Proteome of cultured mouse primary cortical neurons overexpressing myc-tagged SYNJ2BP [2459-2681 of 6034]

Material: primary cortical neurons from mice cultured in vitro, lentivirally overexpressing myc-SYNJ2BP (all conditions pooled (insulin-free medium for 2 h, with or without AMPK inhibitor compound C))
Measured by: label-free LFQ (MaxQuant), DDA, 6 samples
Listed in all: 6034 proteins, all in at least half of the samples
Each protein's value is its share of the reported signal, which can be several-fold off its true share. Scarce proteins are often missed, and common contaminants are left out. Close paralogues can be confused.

Gene	Protein name	Share (ppm)
Rraga	Ras-related GTP-binding protein A	63
Dhrs7b	Dehydrogenase/reductase SDR family member 7B	63
Ranbp3	Ran-binding protein 3	63
Slc2a3	Solute carrier family 2, facilitated glucose transporter member 3	63
Psmd9	26S proteasome non-ATPase regulatory subunit 9	63
Tbcd	Tubulin-specific chaperone D	63
Trappc2	Trafficking protein particle complex subunit 2	63
Ldah	Lipid droplet-associated hydrolase	63
Mrps30	Large ribosomal subunit protein mL65	63
Efr3b	Protein EFR3 homolog B	63
Mrpl50	Large ribosomal subunit protein mL50	62
Ric8a	Chaperone Ric-8A	62
Xpo5	Exportin-5	62
Ddx42	ATP-dependent RNA helicase DDX42	62
Mrpl16	Large ribosomal subunit protein uL16m	62
Fnbp1l	Formin-binding protein 1-like	62
Cyfip1	Cytoplasmic FMR1-interacting protein	62
Srr	Serine racemase	62
Gfm1	Elongation factor G, mitochondrial	62
Nagk	N-acetyl-D-glucosamine kinase	62
Ppp6c	Serine/threonine-protein phosphatase 6 catalytic subunit	62
Thoc2	THO complex subunit 2	62
Mrpl13	Large ribosomal subunit protein uL13m	62
Pcca	Propionyl-CoA carboxylase alpha chain, mitochondrial	62
Ptp4a1	Protein tyrosine phosphatase type IVA 1	62
Plcl2	Inactive phospholipase C-like protein 2	62
Mrpl20	Large ribosomal subunit protein bL20m	62
Gapvd1	GTPase-activating protein and VPS9 domain-containing protein 1	62
Efnb3	Ephrin-B3	62
Cpsf7	Cleavage and polyadenylation specificity factor subunit 7	62
Larp4b	La-related protein 4B	61
Ccdc6	Coiled-coil domain-containing protein 6	61
Nup153	Nuclear pore complex protein Nup153	61
Hpcal4	Hippocalcin-like protein 4	61
Prpf31	U4/U6 small nuclear ribonucleoprotein Prp31	61
Cox15	Heme A synthase COX15	61
Hycc1	Hyccin	61
Stmn4	Stathmin-4	61
Mipep	Mitochondrial intermediate peptidase	61
Ythdf2	YTH domain-containing family protein 2	61
Chordc1	Cysteine and histidine-rich domain-containing protein 1	61
Clcn6	H(+)/Cl(-) exchange transporter 6	61
Slc9a6	Sodium/hydrogen exchanger 6	61
Anxa7	Annexin A7	61
Pgm1	Phosphoglucomutase-1	61
Smap2	Stromal membrane-associated protein 2	61
Msi2	RNA-binding protein Musashi homolog 2	61
Armcx3	Armadillo repeat-containing X-linked protein 3	61
Cul5	Cullin-5	61
Clcc1	Chloride channel CLIC-like protein 1	61
Sgip1	SH3-containing GRB2-like protein 3-interacting protein 1	60
Ap1s2	AP-1 complex subunit sigma-2	60
Mark3	MAP/microtubule affinity-regulating kinase 3	60
Tax1bp3	Tax1-binding protein 3	60
Diras2	GTP-binding protein Di-Ras2	60
Cuta	Protein CutA	60
Nt5c2	Cytosolic purine 5'-nucleotidase	60
Ccdc88a	Girdin	60
Srp14	Signal recognition particle 14 kDa protein	60
Emc4	ER membrane protein complex subunit 4	60
Rps6ka3	Ribosomal protein S6 kinase alpha-3	60
Rnf13	E3 ubiquitin-protein ligase RNF13	60
Pef1	Peflin	60
Pkp4	Plakophilin-4	60
Fxr2	RNA-binding protein FXR2	60
Rrs1	Ribosome biogenesis regulatory protein homolog	60
Prkar1b	cAMP-dependent protein kinase type I-beta regulatory subunit	60
Comt	Catechol O-methyltransferase	60
Tbc1d13	TBC1 domain family member 13	60
Vps25	Vacuolar protein-sorting-associated protein 25	60
Scg2	Secretogranin-2	60
Sqle	Squalene monooxygenase	60
Vangl2	Vang-like protein 2	60
Mrpl21	Large ribosomal subunit protein bL21m	60
Mrps10	Small ribosomal subunit protein uS10m	60
Adgrl3	Adhesion G protein-coupled receptor L3	60
Pcyt1a	Choline-phosphate cytidylyltransferase A	60
Srpra	Signal recognition particle receptor subunit alpha	60
Polr2h	DNA-directed RNA polymerases I, II, and III subunit RPABC3	60
Srp68	Signal recognition particle subunit SRP68	60
Vrk1	Serine/threonine-protein kinase VRK1	60
Pex5	Peroxisomal targeting signal 1 receptor	60
Clpb	Mitochondrial disaggregase	59
2410002F23Rik	RIKEN cDNA 2410002F23 gene	59
Cnot9	CCR4-NOT transcription complex subunit 9	59
Pds5b	Sister chromatid cohesion protein PDS5 homolog B	59
Ppp2r5c	Serine/threonine-protein phosphatase 2A 56 kDa regulatory subunit gamma isoform	59
Actl6a	Actin-like protein 6A	59
Hspa1a/Hspa1b	Heat shock 70 kDa protein 1A	59
Akt1	RAC-alpha serine/threonine-protein kinase	59
Pwp1	Periodic tryptophan protein 1 homolog	59
Zfp512b	Zinc finger protein 512B	59
Efnb1	Ephrin-B1	59
Mrpl44	Large ribosomal subunit protein mL44	59
Bphl	Serine hydrolase BPHL	59
Limch1	LIM and calponin homology domains-containing protein 1	59
Mthfd2	Bifunctional methylenetetrahydrofolate dehydrogenase/cyclohydrolase, mitochondrial	59
Smpd1	Sphingomyelin phosphodiesterase	59
Timm10b	Mitochondrial import inner membrane translocase subunit Tim10 B	59
Rragc/Rragd	Ras-related GTP-binding protein C	59
Dnah5	Dynein axonemal heavy chain 5	59
Ube2r2	Ubiquitin-conjugating enzyme E2 R2	59
Eri3	ERI1 exoribonuclease 3	59
Efhd2	EF-hand domain-containing protein D2	59
Copg2	Coatomer subunit gamma-2	59
Flot1	Flotillin-1	59
Islr2	Immunoglobulin superfamily containing leucine-rich repeat protein 2	58
Cpsf1	Cleavage and polyadenylation specificity factor subunit 1	58
Hdhd2	Haloacid dehalogenase-like hydrolase domain-containing protein 2	58
Selenoi	Ethanolaminephosphotransferase 1	58
Senp7	Sentrin-specific protease 7	58
Cttnbp2nl	CTTNBP2 N-terminal-like protein	58
Tsnax	Translin-associated protein X	58
Camsap3	Calmodulin-regulated spectrin-associated protein 3	58
Pdk3	[Pyruvate dehydrogenase (acetyl-transferring)] kinase isozyme 3, mitochondrial	58
Noa1	Nitric oxide-associated protein 1	58
Gsn	Gelsolin	58
Snx27	Sorting nexin-27	58
Pdp1	[Pyruvate dehydrogenase [acetyl-transferring]]-phosphatase 1, mitochondrial	58
Usp47	Ubiquitin carboxyl-terminal hydrolase 47	58
Scd2	Stearoyl-CoA desaturase 2	58
Prrc2c	Protein PRRC2C	58
Ap1s1	AP-1 complex subunit sigma-1A	58
Mrps2	Small ribosomal subunit protein uS2m	58
Rab33b	Ras-related protein Rab-33B	58
Xpo7	Exportin-7	58
Rsf1	Remodeling and spacing factor 1	58
Thoc1	THO complex subunit 1	58
Anxa2	Annexin A2	57
Crat	Carnitine O-acetyltransferase	57
Aktip	AKT-interacting protein	57
Cisd2	CDGSH iron-sulfur domain-containing protein 2	57
Ttc19	Tetratricopeptide repeat protein 19, mitochondrial	57
Creld1	Protein disulfide isomerase Creld1	57
Mrpl3	Large ribosomal subunit protein uL3m	57
Txndc9	Thioredoxin domain-containing protein 9	57
Wdr13	WD repeat-containing protein 13	57
Mien1	Migration and invasion enhancer 1	57
Pkia	cAMP-dependent protein kinase inhibitor alpha	57
Bpnt1	3'(2'),5'-bisphosphate nucleotidase 1	57
Ado	2-aminoethanethiol dioxygenase	57
Zc3h14	Zinc finger CCCH domain-containing protein 14	57
Hmga2	High mobility group protein HMGI-C	57
Lrrc8d	Volume-regulated anion channel subunit LRRC8D	57
Cnot7	CCR4-NOT transcription complex subunit 7	57
Gfpt1	Glutamine--fructose-6-phosphate aminotransferase [isomerizing] 1	57
Rbm15	RNA-binding protein 15	57
Pdk1	[Pyruvate dehydrogenase (acetyl-transferring)] kinase isozyme 1, mitochondrial	57
Fahd1	Oxaloacetate tautomerase FAHD1, mitochondrial	57
Itga6	Integrin alpha-6	57
Znf219	Zinc finger protein 219	57
Gabra3	Gamma-aminobutyric acid receptor subunit alpha-3	57
Mrps28	Small ribosomal subunit protein bS1m	57
Tia1	Cytotoxic granule associated RNA binding protein TIA1	57
Exoc5	Exocyst complex component 5	56
Igsf8	Immunoglobulin superfamily member 8	56
Thoc7	THO complex subunit 7 homolog	56
Ppp2r1b	Serine/threonine-protein phosphatase 2A 65 kDa regulatory subunit A beta isoform	56
Nlgn2	Neuroligin-2	56
Os9	Protein OS-9	56
Kif21a	Kinesin-like protein KIF21A	56
Myg1	MYG1 exonuclease	56
Ubl4a	Ubiquitin-like protein 4A	56
Sema7a	Semaphorin-7A	56
Celsr3	Cadherin EGF LAG seven-pass G-type receptor 3	56
Ndufaf3	NADH dehydrogenase [ubiquinone] 1 alpha subcomplex assembly factor 3	56
Tbl2	Transducin beta-like protein 2	56
Snx4	Sorting nexin-4	56
Grm5	Metabotropic glutamate receptor 5	56
Rnf214	RING finger protein 214	56
Map2k1	Dual specificity mitogen-activated protein kinase kinase 1	56
Mrpl24	Large ribosomal subunit protein uL24m	56
Ormdl3	ORM1-like protein 3	56
Vps16	Vacuolar protein sorting-associated protein 16 homolog	56
Scyl2	SCY1-like protein 2	56
Stau2	Double-stranded RNA-binding protein Staufen homolog 2	56
Mat2b	Methionine adenosyltransferase 2 subunit beta	56
Clcn3	H(+)/Cl(-) exchange transporter 3	56
Letmd1	LETM1 domain-containing protein 1	56
Naa50	N-alpha-acetyltransferase 50	56
Clcn4	H(+)/Cl(-) exchange transporter 4	56
Scai	Protein SCAI	56
RtcA	RNA 3'-terminal phosphate cyclase	55
Lactb	Serine beta-lactamase-like protein LACTB, mitochondrial	55
Nrp2	Neuropilin-2	55
Apool	MICOS complex subunit Mic27	55
Tor1aip1	Torsin-1A-interacting protein 1	55
Dip2b	Disco-interacting protein 2 homolog B	55
Amfr	E3 ubiquitin-protein ligase AMFR	55
Cnpy3	Protein canopy homolog 3	55
Slc39a6	Zinc transporter ZIP6	55
Mfap1b/Mfap1a	Microfibrillar-associated protein 1B	55
Tmem63b	Mechanosensitive cation channel TMEM63B	55
Nup133	Nuclear pore complex protein Nup133	55
Rprd1b	Regulation of nuclear pre-mRNA domain-containing protein 1B	55
Mllt11	Protein AF1q	55
Tm7sf2	Delta(14)-sterol reductase TM7SF2	55
Atl3	Atlastin-3	55
Adk	Adenosine kinase	55
Nfs1	Cysteine desulfurase	55
Ddx50	ATP-dependent RNA helicase DDX50	55
Ptn	Pleiotrophin	55
Sh3pxd2b	SH3 and PX domain-containing protein 2B	55
Bnip3l	BCL2/adenovirus E1B 19 kDa protein-interacting protein 3-like	55
Slc4a4	Anion exchange protein	55
Abhd16a	Phosphatidylserine lipase ABHD16A	55
Atrnl1	Attractin-like protein 1	55
Yipf3	Protein YIPF3	55
Exoc7	Exocyst complex component 7	55
Camk4	Calcium/calmodulin-dependent protein kinase type IV	55
Thoc6	THO complex subunit 6 homolog	55
Map2k4	Dual specificity mitogen-activated protein kinase kinase 4	55
Fam98a	Protein FAM98A	55
Uba3	NEDD8-activating enzyme E1 catalytic subunit	55
Psen1	Presenilin-1	55
Rmdn3	Regulator of microtubule dynamics protein 3	54
Cdk2ap1/Cdk2ap2	Cyclin-dependent kinase 2-associated protein 1	54
Wdr5	WD repeat-containing protein 5	54
Maip1	m-AAA protease-interacting protein 1, mitochondrial	54
Osbpl1a	Oxysterol-binding protein-related protein 1	54
Smarcc1	SWI/SNF complex subunit SMARCC1	54
Mtap	S-methyl-5'-thioadenosine phosphorylase	54
Tmem70	Transmembrane protein 70, mitochondrial	54